Proteome of mouse cerebellum from wild-type mice carrying a neuron-targeted zinc finger repressor (1 to 443 of 2216)

Cerebellum was collected from wild-type littermates in a Huntington's disease study and analysed by label-free proteomics. These mice carried a neuron-expressed zinc finger protein repressor designed to lower mutant huntingtin, so they serve as a non-disease reference. The cerebellum contains very densely packed granule neurons as well as Purkinje cells, glia and myelinated tracts.

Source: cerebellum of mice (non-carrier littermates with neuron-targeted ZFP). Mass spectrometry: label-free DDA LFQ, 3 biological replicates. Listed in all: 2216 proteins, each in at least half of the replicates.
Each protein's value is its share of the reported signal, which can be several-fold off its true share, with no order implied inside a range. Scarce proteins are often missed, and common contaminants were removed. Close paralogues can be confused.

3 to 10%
Gene	Protein name
H2ac25	Histone H2A type 3

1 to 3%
Gene name	Protein
Actb	Actin, cytoplasmic 1
H2bc7/Hist1h2bp	Histone H2B type 1-F/J/L
H4c1	Histone H4
Mbp	Myelin basic protein
Tubb4b	Tubulin beta-4B chain

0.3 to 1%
Gene	Name
Aldoc	Fructose-bisphosphate aldolase C
Atp1a2	Sodium/potassium-transporting ATPase subunit alpha-2
Atp1a3	Sodium/potassium-transporting ATPase subunit alpha-3
Atp1b1	Sodium/potassium-transporting ATPase subunit beta-1
Atp1b2	Sodium/potassium-transporting ATPase subunit beta-2
Atp5f1a	ATP synthase F(1) complex subunit alpha, mitochondrial
Atp5f1b	ATP synthase F(1) complex catalytic subunit beta, mitochondrial
Ckb	Creatine kinase B-type
Cnp	2',3'-cyclic-nucleotide 3'-phosphodiesterase
Cox4i1	Cytochrome c oxidase subunit 4 isoform 1, mitochondrial
Cox6c	Cytochrome c oxidase subunit 6C
Dpysl2	Dihydropyrimidinase-related protein 2
Eef1a2	Elongation factor 1-alpha 2
Eno1	Alpha-enolase
Gapdh	Glyceraldehyde-3-phosphate dehydrogenase
Glul	Glutamine synthetase
Got2	Aspartate aminotransferase, mitochondrial
Gpm6a	Neuronal membrane glycoprotein M6-a
H1-0	Histone H1.0
H1-4	Histone H1.4
H2az2/H2az1	Histone H2A.V
H2bu2/H2bc26	H2B.U histone 2
H3c1/H3-3a/H3-5/…	Histone H3.1
Hist2h2aa1	Histone H2A type 2-A
Hspa8	Heat shock cognate 71 kDa protein
Ldhb	L-lactate dehydrogenase B chain
Mdh1	Malate dehydrogenase, cytoplasmic
Mdh2	Malate dehydrogenase, mitochondrial
Nefl	Neurofilament light polypeptide
Nefm	Neurofilament medium polypeptide
Pkm	Pyruvate kinase PKM
Plp1	Myelin proteolipid protein
Rps27a	Ubiquitin-ribosomal protein eS31 fusion protein
Slc1a2	Excitatory amino acid transporter 2
Slc25a4	ADP/ATP translocase 1
Stxbp1	Syntaxin-binding protein 1
Tpi1	Triosephosphate isomerase
Tuba1a	Tubulin alpha-1A chain
Tubb5	Tubulin beta-5 chain
Ywhag	14-3-3 protein gamma
Ywhaz	14-3-3 protein zeta/delta

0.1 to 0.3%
Gene	Protein
Aars1	Alanine--tRNA ligase, cytoplasmic
Abat	4-aminobutyrate aminotransferase, mitochondrial
Aco2	Aconitate hydratase, mitochondrial
Ahcyl1	S-adenosylhomocysteine hydrolase-like protein 1
Alb	Albumin
Aldoa	Fructose-bisphosphate aldolase A
Ap2b1	AP-2 complex subunit beta
Atp1a1	Sodium/potassium-transporting ATPase subunit alpha-1
Atp2b2	Plasma membrane calcium-transporting ATPase 2
Atp5f1c	ATP synthase F(1) complex subunit gamma, mitochondrial
Atp5f1d	ATP synthase F(1) complex subunit delta, mitochondrial
Atp5f1e	ATP synthase F(1) complex subunit epsilon, mitochondrial
Atp5pb	ATP synthase peripheral stalk subunit b, mitochondrial
Atp5pd	ATP synthase peripheral stalk subunit d, mitochondrial
Atp5po	ATP synthase peripheral stalk subunit OSCP, mitochondrial
Atp6v1a	V-type proton ATPase catalytic subunit A
Atp6v1b2	V-type proton ATPase subunit B, brain isoform
Atp6v1e1	V-type proton ATPase subunit E 1
Ca2	Carbonic anhydrase 2
Calb1	Calbindin
Calb2	Calretinin
Camk2b	Calcium/calmodulin-dependent protein kinase type II subunit beta
Cdc42	Cell division control protein 42 homolog
Cfl1	Cofilin-1
Ckmt1	Creatine kinase U-type, mitochondrial
Cltc	Clathrin heavy chain 1
Cox5b	Cytochrome c oxidase subunit 5B, mitochondrial
Cox6b1	Cytochrome c oxidase subunit 6B1
Crmp1	Dihydropyrimidinase-related protein 1
Cs	Citrate synthase, mitochondrial
Cyc1	Cytochrome c1, heme protein, mitochondrial
Cycs	Cytochrome c, somatic
Dbi	Acyl-CoA-binding protein
Dld	Dihydrolipoyl dehydrogenase, mitochondrial
Dnm1	Dynamin-1
Dynll2	Dynein light chain 2, cytoplasmic
Eef1a1	Elongation factor 1-alpha 1
Eno2	Gamma-enolase
Gdi1	Rab GDP dissociation inhibitor alpha
Glo1	Lactoylglutathione lyase
Glud1	Glutamate dehydrogenase 1, mitochondrial
Gnao1	Guanine nucleotide-binding protein G(o) subunit alpha
Gnb1	Guanine nucleotide-binding protein G(I)/G(S)/G(T) subunit beta-1
Gnb2	Guanine nucleotide-binding protein G(I)/G(S)/G(T) subunit beta-2
Got1	Aspartate aminotransferase, cytoplasmic
Gpi	Glucose-6-phosphate isomerase
Gstm1	Glutathione S-transferase Mu 1
Gstp1/Gstp2	Glutathione S-transferase P 1
Hk1	Hexokinase-1
Hmgb1	High mobility group protein B1
Hnrnpa2b1	Heterogeneous nuclear ribonucleoproteins A2/B1
Hnrnpa3	Heterogeneous nuclear ribonucleoprotein A3
Hnrnpu	Heterogeneous nuclear ribonucleoprotein U
Hsp90aa1	Heat shock protein HSP 90-alpha
Hsp90ab1	Heat shock protein HSP 90-beta
Hspd1	60 kDa heat shock protein, mitochondrial
Idh3a	Isocitrate dehydrogenase [NAD] subunit alpha, mitochondrial
Ina	Alpha-internexin
Itpr1	Inositol 1,4,5-trisphosphate-gated calcium channel ITPR1
Ldha	L-lactate dehydrogenase A chain
Macroh2a1	Core histone macro-H2A.1
Macroh2a2	Core histone macro-H2A.2
Map1b	Microtubule-associated protein 1B
Mog	Myelin-oligodendrocyte glycoprotein
Mtco2	Cytochrome c oxidase subunit 2
Mthfd1l	Monofunctional C1-tetrahydrofolate synthase, mitochondrial
Ndrg2	Protein NDRG2
Ndufa4	Cytochrome c oxidase subunit NDUFA4
Nefh	Neurofilament heavy polypeptide
Nme1	Nucleoside diphosphate kinase A
Nsf	Vesicle-fusing ATPase
Pdha1	Pyruvate dehydrogenase E1 component subunit alpha, somatic form, mitochondrial
Pdhb	Pyruvate dehydrogenase E1 component subunit beta, mitochondrial
Pebp1	Phosphatidylethanolamine-binding protein 1
Pfkm	ATP-dependent 6-phosphofructokinase, muscle type
Pgam1	Phosphoglycerate mutase 1
Pgk1	Phosphoglycerate kinase 1
Pkp4	Plakophilin-4
Ppia	Peptidyl-prolyl cis-trans isomerase A
Ppp3ca	Protein phosphatase 3 catalytic subunit alpha
Prdx1	Peroxiredoxin-1
Prdx5	Peroxiredoxin-5, mitochondrial
Pvalb	Parvalbumin alpha
Rab3a	Ras-related protein Rab-3A
Rac1	Ras-related C3 botulinum toxin substrate 1
Rpl10/Rpl10l	Large ribosomal subunit protein uL16
Rpl13	Large ribosomal subunit protein eL13
Rpl15	Large ribosomal subunit protein eL15
Rpl18	Large ribosomal subunit protein eL18
Rpl19	Large ribosomal subunit protein eL19
Rpl21	Large ribosomal subunit protein eL21
Rpl23a	Large ribosomal subunit protein uL23
Rpl26	Large ribosomal subunit protein uL24
Rpl27	Large ribosomal subunit protein eL27
Rpl27a	Large ribosomal subunit protein uL15
Rpl28	Large ribosomal subunit protein eL28
Rpl3	Large ribosomal subunit protein uL3
Rpl32	Large ribosomal subunit protein eL32
Rpl36a	Large ribosomal subunit protein eL42
Rpl39	Large ribosomal subunit protein eL39
Rpl4	Large ribosomal subunit protein uL4
Rpl5	Large ribosomal subunit protein uL18
Rpl6	Large ribosomal subunit protein eL6
Rpl7	Large ribosomal subunit protein uL30
Rps13	Small ribosomal subunit protein uS15
Rps15	Small ribosomal subunit protein uS19
Rps18	Small ribosomal subunit protein uS13
Rps23	Small ribosomal subunit protein uS12
Rps26	Small ribosomal subunit protein eS26
Rps4x	Small ribosomal subunit protein eS4
Rps6	Small ribosomal subunit protein eS6
Rps7	Small ribosomal subunit protein eS7
Rps8	Small ribosomal subunit protein eS8
Rtn1	Reticulon-1
Septin7	Septin-7
Sirt2	NAD-dependent protein deacetylase sirtuin-2
Slc1a3	Excitatory amino acid transporter 1
Slc25a3	Solute carrier family 25 member 3
Slc25a5	ADP/ATP translocase 2
Snap25	Synaptosomal-associated protein 25
Sncb	Beta-synuclein
Sptan1	Spectrin alpha chain, non-erythrocytic 1
Sptbn1	Spectrin beta chain, non-erythrocytic 1
Stx1b	Syntaxin-1B
Sv2a	Synaptic vesicle glycoprotein 2A
Syn1	Synapsin-1
Syn2	Synapsin-2
Syp	Synaptophysin
Syt2	Synaptotagmin-2
Tbcb	Tubulin-folding cofactor B
Thy1	Thy-1 membrane glycoprotein
Tkt	Transketolase
Tuba1b	Tubulin alpha-1B chain
Tuba4a	Tubulin alpha-4A chain
Tubb2a	Tubulin beta-2A chain
Tubb3	Tubulin beta-3 chain
Tubb4a	Tubulin beta-4A chain
Uchl1	Ubiquitin carboxyl-terminal hydrolase isozyme L1
Uqcrc1	Cytochrome b-c1 complex subunit 1, mitochondrial
Uqcrc2	Cytochrome b-c1 complex subunit 2, mitochondrial
Uqcrfs1	Cytochrome b-c1 complex subunit Rieske, mitochondrial
Vdac1	Non-selective voltage-gated ion channel VDAC1
Vdac2	Non-selective voltage-gated ion channel VDAC2
Vim	Vimentin
Vsnl1	Visinin-like protein 1
Ywhab	14-3-3 protein beta/alpha
Ywhae	14-3-3 protein epsilon
Ywhah	14-3-3 protein eta
Ywhaq	14-3-3 protein theta

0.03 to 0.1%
Gene name	Protein name
Acat1	Acetyl-CoA acetyltransferase, mitochondrial
Acly	ATP-citrate synthase
Acot7	Cytosolic acyl coenzyme A thioester hydrolase
Acsbg1	Long-chain-fatty-acid--CoA ligase ACSBG1
Acsl6	Long-chain-fatty-acid--CoA ligase 6
Actr1b	Beta-centractin
Add1	Alpha-adducin
Aldh1a1	Aldehyde dehydrogenase 1A1
Aldh5a1	Succinate-semialdehyde dehydrogenase, mitochondrial
Ank2	Ankyrin-2
Anp32a	Acidic leucine-rich nuclear phosphoprotein 32 family member A
Anxa5	Annexin A5
Anxa6	Annexin A6
Ap1b1	AP-1 complex subunit beta-1
Ap2a1	AP-2 complex subunit alpha-1
Ap2a2	AP-2 complex subunit alpha-2
Ap2m1	AP-2 complex subunit mu
Apoe	Apolipoprotein E
Aqp4	Aquaporin-4
Arf1	ADP-ribosylation factor 1
Arhgdia	Rho GDP-dissociation inhibitor 1
Arpc1a	Actin-related protein 2/3 complex subunit 1A
Atp2a2	Sarcoplasmic/endoplasmic reticulum calcium ATPase 2
Atp5if1	ATPase inhibitor, mitochondrial
Atp5me	ATP synthase F(0) complex subunit e, mitochondrial
Atp5mf	ATP synthase F(0) complex subunit f, mitochondrial
Atp5mg	ATP synthase F(0) complex subunit g, mitochondrial
Atp5pf	ATP synthase peripheral stalk subunit F6, mitochondrial
Atp6v0a1	V-type proton ATPase 116 kDa subunit a 1
Atp6v0d1	V-type proton ATPase subunit d 1
Atp6v1c1	V-type proton ATPase subunit C 1
Atp6v1d	V-type proton ATPase subunit D
Atp6v1g2	V-type proton ATPase subunit G 2
Atp6v1h	V-type proton ATPase subunit H
Bri3bp	BRI3-binding protein
Bsn	Protein bassoon
Ca8	Carbonic anhydrase-related protein
Cadm3	Cell adhesion molecule 3
Cadm4	Cell adhesion molecule 4
Calr	Calreticulin
Camk2a	Calcium/calmodulin-dependent protein kinase type II subunit alpha
Camk2d	Calcium/calmodulin-dependent protein kinase type II subunit delta
Cand1	Cullin-associated NEDD8-dissociated protein 1
Canx	Calnexin
Capn2	Calpain-2 catalytic subunit
Capza2	F-actin-capping protein subunit alpha-2
Capzb	F-actin-capping protein subunit beta
Cct4	T-complex protein 1 subunit delta
Cd81	CD81 antigen
Cdipt	CDP-diacylglycerol--inositol 3-phosphatidyltransferase
Cend1	Cell cycle exit and neuronal differentiation protein 1
Cenpv	Centromere protein V
Cfl2	Cofilin-2
Cisd1	CDGSH iron-sulfur domain-containing protein 1
Cldn11	Claudin-11
Clta	Clathrin light chain A
Cltb	Clathrin light chain B
Cntn1	Contactin-1
Coro1c	Coronin-1C
Cotl1	Coactosin-like protein
Cox5a	Cytochrome c oxidase subunit 5A, mitochondrial
Cox6a1	Cytochrome c oxidase subunit 6A1, mitochondrial
Cox7a2	Cytochrome c oxidase subunit 7A2, mitochondrial
Cplx2	Complexin-2
Csrp1	Cysteine and glycine-rich protein 1
Ddah1	N(G),N(G)-dimethylarginine dimethylaminohydrolase 1
Ddt	D-dopachrome decarboxylase
Dlat	Dihydrolipoyllysine-residue acetyltransferase component of pyruvate dehydrogenase complex, mitochondrial
Dnm1l	Dynamin-1-like protein
Dnm2	Dynamin-2
Dync1h1	Cytoplasmic dynein 1 heavy chain 1
Eef2	Elongation factor 2
Eif5a/Eif5a2	Eukaryotic translation initiation factor 5A-1
Epb41l3	Band 4.1-like protein 3
Fh	Fumarate hydratase, mitochondrial
Fkbp1a	Peptidyl-prolyl cis-trans isomerase FKBP1A
Gap43	Neuromodulin
Gatd3	Glutamine amidotransferase-like class 1 domain-containing protein 3, mitochondrial
Gdi2	Rab GDP dissociation inhibitor beta
Gfap	Glial fibrillary acidic protein
Ggt7	Glutathione hydrolase 7
Gja1	Gap junction alpha-1 protein
Gls	Glutaminase kidney isoform, mitochondrial
Gnaq	Guanine nucleotide-binding protein G(q) subunit alpha
Gpd1	Glycerol-3-phosphate dehydrogenase [NAD(+)], cytoplasmic
Gsto1	Glutathione S-transferase omega-1
H1-5	Histone H1.5
Hbb-b2	Hemoglobin subunit beta-2
Hint1	Adenosine 5'-monophosphoramidase HINT1
Hnrnpa0	Heterogeneous nuclear ribonucleoprotein A0
Hnrnpa1	Heterogeneous nuclear ribonucleoprotein A1
Hnrnpc	Heterogeneous nuclear ribonucleoproteins C1/C2
Hnrnph1	Heterogeneous nuclear ribonucleoprotein H
Hnrnpk	Heterogeneous nuclear ribonucleoprotein K
Hnrnpl	Heterogeneous nuclear ribonucleoprotein L
Hnrnpul2	Heterogeneous nuclear ribonucleoprotein U-like protein 2
Hpcal1	Hippocalcin-like protein 1
Hspa4	Heat shock 70 kDa protein 4
Hspa4l	Heat shock 70 kDa protein 4L
Hspa9	Stress-70 protein, mitochondrial
Hspe1	10 kDa heat shock protein, mitochondrial
Igsf8	Immunoglobulin superfamily member 8
Immt	MICOS complex subunit Mic60
Lasp1	LIM and SH3 domain protein 1
Lmnb1	Lamin-B1
Lsamp	Limbic system-associated membrane protein
Mag	Myelin-associated glycoprotein
Map1a	Microtubule-associated protein 1A
Map1lc3a	Microtubule-associated protein 1 light chain 3 alpha
Map2k1	Dual specificity mitogen-activated protein kinase kinase 1
Map6	Microtubule-associated protein 6
Mapre2	Microtubule-associated protein RP/EB family member 2
Mapt	Microtubule-associated protein tau
Marcks	Myristoylated alanine-rich C-kinase substrate
Mif	Macrophage migration inhibitory factor
Mtatp8	ATP synthase F(0) complex subunit 8
Myo5a	Unconventional myosin-Va
Napb	Beta-soluble NSF attachment protein
Ncam1	Neural cell adhesion molecule 1
Ncl	Nucleolin
Ndufa10	NADH dehydrogenase [ubiquinone] 1 alpha subcomplex subunit 10, mitochondrial
Ndufa8	NADH dehydrogenase [ubiquinone] 1 alpha subcomplex subunit 8
Ndufa9	NADH dehydrogenase [ubiquinone] 1 alpha subcomplex subunit 9, mitochondrial
Ndufb10	NADH dehydrogenase [ubiquinone] 1 beta subcomplex subunit 10
Ndufb11	NADH dehydrogenase [ubiquinone] 1 beta subcomplex subunit 11, mitochondrial
Ndufb3	NADH dehydrogenase [ubiquinone] 1 beta subcomplex subunit 3
Ndufb4	NADH dehydrogenase [ubiquinone] 1 beta subcomplex subunit 4
Ndufb5	NADH dehydrogenase [ubiquinone] 1 beta subcomplex subunit 5, mitochondrial
Ndufb8	NADH dehydrogenase [ubiquinone] 1 beta subcomplex subunit 8, mitochondrial
Ndufc2	NADH dehydrogenase [ubiquinone] 1 subunit C2
Ndufs1	NADH-ubiquinone oxidoreductase 75 kDa subunit, mitochondrial
Ndufs2	NADH dehydrogenase [ubiquinone] iron-sulfur protein 2, mitochondrial
Ndufs6	NADH dehydrogenase [ubiquinone] iron-sulfur protein 6, mitochondrial
Ndufs8	NADH dehydrogenase [ubiquinone] iron-sulfur protein 8, mitochondrial
Ndufv1	NADH dehydrogenase [ubiquinone] flavoprotein 1, mitochondrial
Nipsnap2	Protein NipSnap homolog 2
Npm1	Nucleophosmin
Nptn	Neuroplastin
Ntm	Neurotrimin
Ogdh	2-oxoglutarate dehydrogenase complex component E1
Omg	Oligodendrocyte-myelin glycoprotein
Oxct1	Succinyl-CoA:3-ketoacid coenzyme A transferase 1, mitochondrial
Pacsin1	Protein kinase C and casein kinase substrate in neurons protein 1
Park7	Parkinson disease protein 7 homolog
Pcbp1	Poly(rC)-binding protein 1
Pcp4	Calmodulin regulator protein PCP4
Pdia3	Protein disulfide-isomerase A3
Pdxk	Pyridoxal kinase
Pgm1	Phosphoglucomutase-1
Phb1	Prohibitin 1
Phyhipl	Phytanoyl-CoA hydroxylase-interacting protein-like
Pitpna	Phosphatidylinositol transfer protein alpha isoform
Ppp2ca	Serine/threonine-protein phosphatase 2A catalytic subunit alpha isoform
Ppp2r1a	Serine/threonine-protein phosphatase 2A 65 kDa regulatory subunit A alpha isoform
Prdx2	Peroxiredoxin-2
Prdx6	Peroxiredoxin-6
Prkcg	Protein kinase C gamma type
Psd3	PH and SEC7 domain-containing protein 3
Pspc1	Paraspeckle component 1
Ptges3	Prostaglandin E synthase 3
Pura	Transcriptional activator protein Pur-alpha
Pygb	Glycogen phosphorylase, brain form
Rab10	Ras-related protein Rab-10
Rab11b/Rab11a	Ras-related protein Rab-11B
Rab1a	Ras-related protein Rab-1A
Rab6b	Ras-related protein Rab-6B
Ran	GTP-binding nuclear protein Ran
Rap1a	Ras-related protein Rap-1A
Rhoa	Transforming protein RhoA
Rida	2-iminobutanoate/2-iminopropanoate deaminase
Rph3a	Rabphilin-3A
Rpl13a	Large ribosomal subunit protein uL13
Rpl17	Large ribosomal subunit protein uL22
Rpl18a	Large ribosomal subunit protein eL20
Rpl22	Large ribosomal subunit protein eL22
Rpl24	Large ribosomal subunit protein eL24
Rpl31	Large ribosomal subunit protein eL31
Rpl34	Large ribosomal subunit protein eL34
Rpl35	Large ribosomal subunit protein uL29
Rpl36	Large ribosomal subunit protein eL36
Rpl37a	Large ribosomal subunit protein eL43
Rpl38	Large ribosomal subunit protein eL38
Rpl7a	Large ribosomal subunit protein eL8
Rpl8	Large ribosomal subunit protein uL2
Rps14	Small ribosomal subunit protein uS11
Rps16	Small ribosomal subunit protein uS9
Rps17	Small ribosomal subunit protein eS17
Rps19	Small ribosomal subunit protein eS19
Rps2	Small ribosomal subunit protein uS5
Rps24	Small ribosomal subunit protein eS24
Rps25	Small ribosomal subunit protein eS25
Rps27	Small ribosomal subunit protein eS27
Rps29	Small ribosomal subunit protein uS14
Rps3a	Small ribosomal subunit protein eS1
Rps5	Small ribosomal subunit protein uS7
Rps9	Small ribosomal subunit protein uS4
Rtn4	Reticulon-4
S100b	Protein S100-B
Scrn1	Secernin-1
Sdha	Succinate dehydrogenase [ubiquinone] flavoprotein subunit, mitochondrial
Sdhb	Succinate dehydrogenase [ubiquinone] iron-sulfur subunit, mitochondrial
Septin11	Septin-11
Septin5	Septin-5
Septin8	Septin-8
Sfpq	Splicing factor, proline- and glutamine-rich
Sh3gl2	Endophilin-A1
Slc12a5	Solute carrier family 12 member 5
Slc17a7	Vesicular glutamate transporter 1
Slc1a6	Excitatory amino acid transporter 4
Slc25a11	Mitochondrial 2-oxoglutarate/malate carrier protein
Slc25a12	Electrogenic aspartate/glutamate antiporter SLC25A12, mitochondrial
Slc25a22	Mitochondrial glutamate carrier 1
Slc3a2	Amino acid transporter heavy chain SLC3A2
Slc4a4	Electrogenic sodium bicarbonate cotransporter 1
Slc6a11	Sodium- and chloride-dependent GABA transporter 3
Snap91	Clathrin coat assembly protein AP180
Snca	Alpha-synuclein
Snrnp70	U1 small nuclear ribonucleoprotein 70 kDa
Sod2	Superoxide dismutase [Mn], mitochondrial
Srsf3	Serine/arginine-rich splicing factor 3
Ssb	Lupus La protein homolog
Sucla2	Succinate--CoA ligase [ADP-forming] subunit beta, mitochondrial
Suclg1	Succinate--CoA ligase [ADP/GDP-forming] subunit alpha, mitochondrial
Sv2b	Synaptic vesicle glycoprotein 2B
Syne1	Nesprin-1
Synj1	Synaptojanin-1
Syt1	Synaptotagmin-1
Tagln3	Transgelin-3
Taldo1	Transaldolase
Tnr	Tenascin-R
Top1	DNA topoisomerase 1
Tpm3	Tropomyosin alpha-3 chain
Tubb2b	Tubulin beta-2B chain
Tubb6	Tubulin beta-6 chain
Tufm	Elongation factor Tu, mitochondrial
Txn	Thioredoxin
Uba1	Ubiquitin-like modifier-activating enzyme 1
Ube2v1	Ubiquitin-conjugating enzyme E2 variant 1
Uqcrb	Cytochrome b-c1 complex subunit 7
Uqcrh	Cytochrome b-c1 complex subunit 6, mitochondrial
Uqcrq	Cytochrome b-c1 complex subunit 8
Usp5	Ubiquitin carboxyl-terminal hydrolase 5
Vcp	Transitional endoplasmic reticulum ATPase
Vdac3	Non-selective voltage-gated ion channel VDAC3
Vps35	Vacuolar protein sorting-associated protein 35
Wdr1	WD repeat-containing protein 1
Znf22	Zinc finger protein 22

Histones are unusually prominent, as expected from the high density of small granule-cell nuclei. Aldolase C, which is enriched in the cerebellum, and neurofilament chains (Nefl, Nefm) appear near the top.